# SMAP2 (Stromal membrane-associated protein 2) in Homo sapiens [Q8WU79] (entries 1 to 291 of 582)

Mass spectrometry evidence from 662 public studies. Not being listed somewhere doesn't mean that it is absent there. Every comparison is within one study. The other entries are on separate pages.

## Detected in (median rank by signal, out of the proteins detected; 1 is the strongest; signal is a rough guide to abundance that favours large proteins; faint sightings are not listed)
• COR-L24 cells — no. 750 of 8500 (1 study)
• THP-1 macrophages (Homo sapiens with Vaccinia virus) — no. 770 of 7200 (1 study)
• THP-1 macrophages — no. 580 of 4000 (10 studies, middle half 450 to 620)
• chronic lymphocytic leukemia cells — no. 610 of 3800 (3 studies, 520 to 740)
• NCI-H292 cells — no. 770 of 6000 (1 study)
• THP-1 cells — no. 680 of 4400 (19 studies, middle half 390 to 1100)
• THP-1 cells (Homo sapiens with Mycobacterium marinum) — no. 560 of 3100 (1 study)
• JJN-3 cells — no. 970 of 8400 (1 study)
• THP-1 cells (Homo sapiens with Semliki Forest virus) — no. 750 of 4900 (1 study)
• LP-1 cells — no. 970 of 8100 (1 study)
• blood serum — no. 500 of 1300 (1 study)
• entorhinal cortex — no. 1000 of 4800 (1 study)
• CD8+ CAR-T cells — no. 1300 of 6400 (1 study)
• blood neutrophils — no. 980 of 3800 (9 studies, middle half 880 to 1100)
• T cells — no. 1000 of 3900 (6 studies, 880 to 1600)
• MEG-01 cells — no. 1400 of 7300 (2 studies, 820 to 1900)
• naive B cells — no. 980 of 3300 (2 studies, 890 to 1100)
• H460 cells — no. 1400 of 6500 (1 study)
• leukemic stem/progenitor cells — no. 1500 of 7800 (1 study)
• spleen — no. 1000 of 3200 (1 study)
• mature monocyte-derived dendritic cells — no. 1100 of 3800 (1 study)
• B cells — no. 970 of 2900 (3 studies, 930 to 1400)
• intermediate monocytes — no. 1200 of 4100 (1 study)
• peripheral blood mononuclear cells — no. 1400 of 5900 (5 studies, 510 to 1500)
• K562 cells — no. 1500 of 6000 (22 studies, middle half 1200 to 2000)
• monocyte-derived macrophages — no. 1400 of 5800 (4 studies, 1100 to 2200)
• T-ALL cells — no. 1600 of 7500 (1 study)
• monocyte-derived mature dendritic cells — no. 1200 of 3900 (1 study)
• tonsil — no. 1300 of 5000 (1 study)
• CD4+ T cells — no. 1400 of 5200 (4 studies, 990 to 3100)
• AML blasts — no. 1500 of 5800 (2 studies, 860 to 2100)
• neutrophils — no. 1100 of 3200 (3 studies, 580 to 1100)
• dentate gyrus — no. 1400 of 4900 (1 study)
• OPM-2 cells — no. 1800 of 8100 (1 study)
• RPMI-8226 cells — no. 1600 of 6200 (2 studies, 1300 to 1900)
• bone marrow — no. 1300 of 3800 (2 studies, 1200 to 1300)
• lymphoma cell lines — no. 2000 of 9100 (1 study)
• activated CD4+ T cells — no. 1200 of 3400 (1 study)
• NALM-6 cells — no. 1900 of 8100 (1 study)
• prefrontal cortex — no. 2000 of 8500 (1 study)
• mature monocyte-derived dendritic cells (Homo sapiens with human herpesvirus 1) — no. 1300 of 3800 (1 study)
• naive T cells — no. 1600 of 5400 (1 study)
• T2 cells — no. 1500 of 4700 (1 study)
• monocyte-derived mature dendritic cells (Homo sapiens with Human alphaherpesvirus 1) — no. 1400 of 3900 (1 study)
• macrophages — no. 1300 of 3600 (2 studies, 900 to 1700)
• iPSC-derived microglia — no. 1800 of 6500 (3 studies, 1700 to 3400)
• sensorimotor cortex — no. 1300 of 3200 (1 study)
• CD3+ T cells — no. 1200 of 3100 (1 study)
• SET-2 cells — no. 1700 of 5900 (1 study)
• UT-7 cells — no. 1700 of 5900 (1 study)
• sputum — no. 1100 of 2600 (1 study)
• middle temporal gyrus — no. 1300 of 3200 (1 study)
• ES-2 cells — no. 1600 of 4800 (1 study)
• platelets — no. 1400 of 3500 (4 studies, 980 to 2000)
• regulatory T cells — no. 1300 of 3100 (1 study)
• NCH82 cells — no. 1200 of 2600 (1 study)
• mobilized peripheral blood CD34+ cells — no. 2100 of 8300 (1 study)
• VL-17A cells — no. 1800 of 6100 (1 study)
• hematopoietic stem cells — no. 1400 of 3500 (1 study)
• temporal cortex — no. 1600 of 4800 (2 studies, 1600 to 1700)
• Purkinje cells — no. 1400 of 3400 (1 study)
• telencephalic organoids — no. 1800 of 5900 (1 study)
• medulloblastoma tumor — no. 2200 of 8300 (1 study)
• induced regulatory T cells — no. 1400 of 3500 (1 study)
• monocyte-derived mature dendritic cells (Homo sapiens with Human alphaherpesvirus 2) — no. 1500 of 3900 (1 study)
• breast tumor — no. 1700 of 4900 (3 studies, 1300 to 2800)
• melanoma — no. 2100 of 7300 (3 studies, 1800 to 3600)
• CD4+ CAR-T cells — no. 1800 of 5100 (1 study)
• subcutaneous adipose tissue — no. 1700 of 4800 (2 studies, 1600 to 1800)
• monocytes — no. 1400 of 3000 (3 studies, 970 to 1600)
• CD8+ T cells — no. 1300 of 2600 (3 studies, 1200 to 1500)
• MM.1S cells — no. 1900 of 5900 (7 studies, 1400 to 2800)
• EOL-1 cells — no. 1900 of 5900 (1 study)
• colon organoids — no. 2200 of 7500 (1 study)
• 3D bone model — no. 1500 of 3300 (1 study)
• PC-3 cells — no. 2100 of 6600 (8 studies, middle half 1700 to 2600)
• neurons — no. 1900 of 5800 (1 study)
• iPSC-derived macrophages — no. 1900 of 5300 (3 studies, 1300 to 2900)
• conventional CD4+ T cells — no. 1400 of 3000 (1 study)
• oral squamous cell carcinoma — no. 1800 of 4600 (1 study)
• Flp-In T-REx 293 cells — no. 2400 of 8300 (1 study)
• TIG-3 cells — no. 2100 of 6700 (1 study)
• Burkitt lymphoma tumor — no. 1800 of 4900 (1 study)
• CD4+CCR6+ T cells — no. 1900 of 5000 (1 study)
• bone marrow leukemic blasts — no. 1200 of 2200 (1 study)
• NCI-H929 cells — no. 2400 of 8500 (1 study)
• memory T cells — no. 2000 of 5500 (1 study)
• midbrain organoids — no. 1800 of 4400 (2 studies, 460 to 3200)
• lung — no. 2600 of 8800 (3 studies, 2200 to 3200)
• SD-1 cells — no. 2100 of 5700 (1 study)
• dorsolateral prefrontal cortex — no. 1500 of 2800 (1 study)
• CD34+ hematopoietic stem/progenitor cells — no. 2300 of 7000 (1 study)
• peripheral blood leukocytes — no. 1800 of 4100 (1 study)
• hESC-derived organoids — no. 2400 of 7200 (1 study)
• MV4-11 cells — no. 2300 of 6700 (5 studies, 1100 to 2700)
• perirhinal cortex — no. 2000 of 4900 (1 study)
• BT-474 cells — no. 2200 of 6100 (3 studies, 1500 to 3400)
• Ramos cells — no. 1900 of 4500 (5 studies, 1000 to 2000)
• pleura — no. 2100 of 5500 (1 study)
• mesenchymal stem cells — no. 2400 of 6900 (2 studies, 1700 to 3100)
• lung tumor — no. 2300 of 6600 (3 studies, 2000 to 3900)
• mature monocyte-derived dendritic cells (Homo sapiens with human herpesvirus 2) — no. 1800 of 3800 (1 study)
• H441 cells — no. 2500 of 7700 (2 studies, 2000 to 3000)
• thrombus — no. 1400 of 2300 (1 study)
• adrenal gland — no. 2400 of 6900 (2 studies, 2300 to 2500)
• OCI-Ly1 cells — no. 2600 of 7900 (1 study)
• fibroblasts (Homo sapiens with Murine respirovirus) — no. 2500 of 7300 (1 study)
• low-density neutrophils — no. 1600 of 3100 (1 study)
• pancreatic tumor — no. 2700 of 8200 (2 studies, 2300 to 3100)
• cultured adipocytes — no. 2300 of 6000 (1 study)
• hippocampus — no. 1900 of 4200 (3 studies, 1600 to 2400)
• tumor pericytes — no. 2200 of 5600 (1 study)
• motor cortex — no. 1700 of 3000 (1 study)
• HCT-15 cells — no. 2300 of 5900 (2 studies, 1900 to 2700)
• iPSC-derived dopaminergic neurons — no. 2800 of 8800 (1 study)
• colon — no. 2100 of 4600 (4 studies, 840 to 3400)
• MOLM-13 cells — no. 2600 of 7600 (2 studies, 2400 to 2900)
• bone marrow plasma cells — no. 2000 of 4400 (2 studies, 890 to 3100)
• monocytes (Homo sapiens with Zika virus) — no. 1600 of 2800 (1 study)
• cancer-associated fibroblasts — no. 2500 of 6700 (2 studies, 2200 to 2800)
• LPS141 cells — no. 2500 of 6600 (1 study)
• Ishikawa cells — no. 2500 of 6800 (1 study)
• RKO cells — no. 2400 of 5900 (7 studies, 1800 to 2800)
• CD8+ T cell clones — no. 1600 of 2800 (1 study)
• prostate cancer cells — no. 2400 of 5800 (2 studies, 1200 to 3500)
• U1 cells (Homo sapiens with Human immunodeficiency virus 1) — no. 2500 of 6400 (1 study)
• liver spheroids — no. 2400 of 5900 (1 study)
• IMR-90 cells — no. 2700 of 7500 (1 study)
• iPSC-derived midbrain dopaminergic neurons — no. 2600 of 6800 (2 studies, 2400 to 2800)
• microglia — no. 2600 of 7200 (1 study)
• double-positive cells — no. 2400 of 5800 (1 study)
• 1321N1 cells — no. 3200 of 11000 (1 study)
• PSN1 cells — no. 3000 of 8900 (1 study)
• C1R cells — no. 1500 of 2200 (1 study)
• SK-N-BE(2) cells — no. 2700 of 7600 (1 study)
• glioma stem cells — no. 2900 of 8500 (2 studies, 2500 to 3300)
• HMy2.C1R cells — no. 2800 of 7700 (1 study)
• parietal cortex — no. 1900 of 3700 (1 study)
• peripheral blood leukemia cells — no. 2400 of 5600 (3 studies, 2100 to 2900)
• nasal mucosa — no. 2000 of 4000 (1 study)
• A2780 cells — no. 2700 of 7300 (3 studies, 2200 to 3300)
• cerebral cortex — no. 2400 of 5500 (4 studies, 1500 to 3500)
• high-grade glioma — no. 2200 of 4600 (1 study)
• white matter — no. 2700 of 6900 (1 study)
• medulloblastoma — no. 2800 of 7700 (2 studies, 2100 to 3500)
• Merkel cell carcinoma xenograft tumor (Homo sapiens with Mus musculus) — no. 3300 of 11000 (1 study)
• KM12L4a cells — no. 2400 of 5600 (1 study)
• pheochromocytoma cells — no. 1900 of 3600 (1 study)
• KG-1a cells — no. 2500 of 6000 (1 study)
• KG-1 cells — no. 2500 of 6000 (1 study)
• thyroid gland — no. 2100 of 4100 (2 studies, 1300 to 2900)
• pancreas — no. 2600 of 6300 (2 studies, 2500 to 2600)
• frontal cortex — no. 2000 of 3900 (4 studies, 1600 to 2600)
• pancreatic β-like cell spheroids — no. 1600 of 2400 (1 study)
• pelvis bone marrow — no. 2400 of 5500 (1 study)
• SUM159PT cells — no. 2500 of 6000 (4 studies, 1400 to 3200)
• dental pulp stem cells — no. 2200 of 4400 (1 study)
• OCI-AML5 cells — no. 2500 of 5900 (1 study)
• pancreatic neuroendocrine neoplasm — no. 2700 of 7000 (1 study)
• primary hepatocytes — no. 2400 of 5400 (2 studies, 2200 to 2600)
• U937 cells — no. 2500 of 5800 (5 studies, 1800 to 2800)
• prostate cancer organoids — no. 2800 of 7100 (1 study)
• HEK293 cells — no. 2800 of 7100 (31 studies, middle half 2300 to 3200)
• SKM-1 cells — no. 2600 of 6000 (1 study)
• induced neurons — no. 2900 of 7600 (3 studies, 2000 to 3000)
• BT-549 cells — no. 2600 of 5900 (4 studies, 1200 to 4100)
• pancreatic islets — no. 2500 of 5800 (2 studies, 1900 to 3200)
• meninges — no. 1900 of 3100 (1 study)
• fibroblasts — no. 2800 of 7000 (4 studies, 970 to 4700)
• iPSC-derived neural cells — no. 3100 of 8300 (1 study)
• MKN45 cells — no. 1700 of 2400 (1 study)
• choroid plexus organoids — no. 2700 of 6300 (1 study)
• NB4 cells — no. 2400 of 4900 (2 studies, 2100 to 2700)
• vertebra — no. 2600 of 5700 (1 study)
• SW620 cells — no. 2800 of 6800 (3 studies, 1700 to 4600)
• LNCaP cells — no. 2800 of 6400 (4 studies, 1900 to 3800)
• OCI-AML2 cells — no. 2700 of 6100 (1 study)
• MOLT-4 cells — no. 2600 of 5600 (2 studies, 2000 to 3100)
• neural progenitor cells — no. 3000 of 7300 (3 studies, 2900 to 4100)
• LNCaP AI cells — no. 2800 of 6700 (1 study)
• colon goblet cells — no. 2800 of 6800 (1 study)
• brain — no. 2400 of 4900 (4 studies, 2100 to 3100)
• Huh7 cells — no. 3000 of 7600 (7 studies, 2200 to 4600)
• HEK293T cells — no. 2800 of 6700 (22 studies, middle half 2500 to 3300)
• HepG2 cells — no. 3000 of 7700 (13 studies, middle half 2500 to 3900)
• HEL92.1.7 cells — no. 2700 of 5800 (1 study)
• urothelial cells — no. 3000 of 7500 (1 study)
• Hs 578T cells — no. 2600 of 5600 (2 studies, 1900 to 3400)
• urothelial cells (Homo sapiens with BK polyomavirus) — no. 3100 of 7500 (1 study)
• thymus — no. 2000 of 3100 (1 study)
• NCI-H660 cells — no. 3500 of 9500 (1 study)
• PL-21 cells — no. 2700 of 5700 (1 study)
• substantia nigra — no. 2500 of 5000 (2 studies)
• SK-MEL-28 cells — no. 3700 of 11000 (1 study)
• exocrine pancreas — no. 2700 of 5800 (2 studies, 2500 to 2900)
• Mono-Mac-6 cells — no. 2800 of 6000 (1 study)
• glioblastoma cells — no. 2900 of 6800 (4 studies, 2400 to 4700)
• skin — no. 2300 of 4200 (4 studies, 2200 to 3100)
• anterior lens capsule — no. 2700 of 5500 (1 study)
• Ewing sarcoma cells — no. 3100 of 7300 (1 study)
• U-87 MG cells — no. 3200 of 7900 (2 studies, 2700 to 3700)
• SeAx cells — no. 2100 of 3500 (1 study)
• iPSC-derived neurons — no. 3100 of 7500 (4 studies, 2300 to 3900)
• liver metastasis — no. 3100 of 7000 (1 study)
• A673 cells — no. 2800 of 5900 (2 studies, 2700 to 2900)
• HFFF-TERT fibroblasts (Homo sapiens with human cytomegalovirus) — no. 2800 of 5800 (1 study)
• JeKo-1 cells — no. 2700 of 5500 (1 study)
• GSC456 glioblastoma stem cells — no. 3100 of 7000 (1 study)
• SW1463 cells — no. 3400 of 8600 (1 study)
• MDA-MB-468 cells — no. 3000 of 6700 (3 studies, 2700 to 4100)
• BLM cells — no. 3200 of 7700 (1 study)
• TT cells — no. 3300 of 8100 (1 study)
• SNU-387 cells — no. 2900 of 6300 (2 studies, 2600 to 3300)
• tumor — no. 2900 of 6200 (1 study)
• CA1 region of hippocampus — no. 2700 of 5300 (1 study)
• SEM cells — no. 3400 of 8100 (1 study)
• KM12C cells — no. 3100 of 6800 (1 study)
• BE(2)-C cells — no. 3200 of 7400 (1 study)
• kidney tubules — no. 2700 of 5000 (1 study)
• premotor cortex — no. 2300 of 3700 (1 study)
• liver — no. 2600 of 4900 (13 studies, middle half 2300 to 2900)
• ME-1 cells — no. 2900 of 5800 (1 study)
• SIG-M5 cells — no. 2900 of 5800 (1 study)
• GP2d cells — no. 3000 of 6200 (1 study)
• SK-MEL-2 cells — no. 3100 of 6600 (1 study)
• MUTZ-3 cells — no. 2500 of 4200 (1 study)
• Panc-1 cells — no. 3100 of 6600 (5 studies, 3000 to 3800)
• H1299 cells — no. 3300 of 7500 (2 studies, 3200 to 3500)
• HFFF-TERT fibroblasts — no. 3200 of 6900 (2 studies, 2500 to 3900)
• HEL cells — no. 2900 of 5500 (1 study)
• brainstem — no. 2500 of 4000 (1 study)
• hTERT RPE-1 cells — no. 3400 of 7800 (2 studies, 3200 to 3700)
• OCI-AML3 cells — no. 2800 of 5100 (2 studies, 2700 to 2800)
• MM6 cells — no. 3000 of 5900 (1 study)
• occipital cortex — no. 2400 of 3800 (1 study)
• HFFF-TERT fibroblasts (Homo sapiens with Vaccinia virus) — no. 3300 of 6900 (2 studies, 2600 to 4000)
• stratum corneum — no. 2300 of 3500 (1 study)
• carotid atherosclerotic plaque — no. 2600 of 4400 (1 study)
• Flp-In 293 cells — no. 3500 of 7700 (1 study)
• A375 cells — no. 3100 of 6000 (12 studies, middle half 2500 to 3300)
• synovial membrane — no. 3400 of 7000 (1 study)
• iPSC-derived astrocytes (Homo sapiens with JC polyomavirus) — no. 3500 of 7600 (1 study)
• MKL-1 cells (Homo sapiens with Merkel cell polyomavirus) — no. 2500 of 3900 (1 study)
• skull — no. 2900 of 5100 (1 study)
• TEX cells — no. 3300 of 6800 (1 study)
• mammary epithelial and breast cancer cell lines — no. 2600 of 4300 (1 study)
• vertebra bone marrow — no. 3000 of 5400 (1 study)
• PLB-985 cells — no. 3100 of 5900 (1 study)
• rectal cancer — no. 2600 of 4000 (1 study)
• BJ-5ta cells — no. 3300 of 6400 (1 study)
• OV81.2 cells — no. 3400 of 7200 (1 study)
• hippocampal graft (Homo sapiens with Mus musculus) — no. 3600 of 7600 (1 study)
• Huh7 cells (Homo sapiens with SARS coronavirus) — no. 3300 of 6500 (1 study)
• ovarian carcinoma — no. 2700 of 4400 (1 study)
• skin organoid epidermis — no. 3400 of 7100 (1 study)
• aortic valve — no. 2500 of 3800 (1 study)
• intestinal organoid monolayers (Homo sapiens with microbial community) — no. 3300 of 6300 (1 study)
• RC-K8 cells — no. 3600 of 7800 (1 study)
• exocrine pancreas parenchyma — no. 3100 of 5900 (1 study)
• KM12SM cells — no. 3400 of 6700 (1 study)
• AC16 cells — no. 3300 of 6500 (2 studies, 3300 to 3400)
• RS4;11 cells — no. 3100 of 5800 (1 study)
• iPSC-derived astrocytes — no. 3400 of 6900 (2 studies, 3300 to 3600)
• LS180 cells — no. 4300 of 11000 (1 study)
• head and neck squamous cell carcinoma tumor — no. 4000 of 9200 (1 study)
• Jurkat cells — no. 3500 of 7100 (10 studies, middle half 3000 to 3900)
• HEK293 Flp-In cells — no. 3800 of 8400 (1 study)
• OVSAHO cells — no. 2900 of 5000 (1 study)
• WaGa cells (Homo sapiens with Merkel cell polyomavirus) — no. 2600 of 4000 (1 study)
• MCF-7 cells — no. 3500 of 6900 (15 studies, middle half 3100 to 4100)
• HAP1 cells — no. 3600 of 7200 (8 studies, middle half 2800 to 4100)
• AC16 cells (Homo sapiens with Severe acute respiratory syndrome coronavirus 2) — no. 2800 of 4400 (1 study)
• KURAMOCHI cells — no. 3000 of 5100 (1 study)
• MDA-MB-231 cells — no. 3400 of 6400 (12 studies, middle half 2600 to 4300)
• bone marrow mesenchymal stromal cells — no. 3200 of 5800 (1 study)
• CaOV3 cells — no. 3000 of 5000 (1 study)
• AML cells — no. 3300 of 5800 (4 studies, 1800 to 3800)
• pelvis — no. 3100 of 5400 (1 study)
• VCaP cells — no. 3400 of 6300 (2 studies, 2700 to 4100)
• cardiac fibroblasts — no. 2700 of 3900 (1 study)
• KBM-7 cells — no. 3700 of 7500 (1 study)
• 22Rv1 cells — no. 3300 of 6000 (5 studies, 1900 to 3800)
• MRC-5 cells (Homo sapiens with Simian adenovirus Y25 with Severe acute respiratory syndrome coronavirus 2) — no. 3300 of 5900 (1 study)
• myotubes — no. 3000 of 4800 (1 study)
• stem cell-derived islets — no. 3000 of 4700 (1 study)
• Kasumi-1 cells — no. 3300 of 5900 (1 study)
• MRC-5 cells — no. 3300 of 5900 (1 study)
• placenta barrier model — no. 3600 of 7000 (1 study)
• iPSC-derived neuronal cells — no. 3800 of 7600 (1 study)
• 1BR3-hTERT cells — no. 3700 of 7400 (1 study)
• colorectal adenoma — no. 3100 of 5200 (2 studies, 2800 to 3500)